== Ovis aries Peroxiredoxin-1 (JEQ12_000269) ==

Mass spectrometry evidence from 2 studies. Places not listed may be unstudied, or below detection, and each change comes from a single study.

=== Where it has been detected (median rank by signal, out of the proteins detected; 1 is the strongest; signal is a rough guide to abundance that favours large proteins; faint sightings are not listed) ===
* lymphatic muscle cells — no. 31 of 770 (1 study)

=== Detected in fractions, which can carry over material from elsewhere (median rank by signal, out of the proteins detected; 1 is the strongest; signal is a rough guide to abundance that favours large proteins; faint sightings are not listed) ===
* amniotic epithelial cells, microvesicle-depleted culture medium — no. 41 of 2100 (1 study)
* amniotic epithelial cells, culture medium — no. 48 of 2400 (1 study)